# PC O-42:11

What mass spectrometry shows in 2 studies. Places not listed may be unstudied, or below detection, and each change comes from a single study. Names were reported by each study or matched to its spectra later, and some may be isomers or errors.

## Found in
- eye (Mus musculus) — 1 study
- kidney (Mus musculus) — 1 study
- testis (Mus musculus) — 1 study
- lung (Mus musculus) — 1 study

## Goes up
- kidney of 8-10 week old male C57BL/6J mice | Fads2 knockout vs wild type | 2.1x (n=3)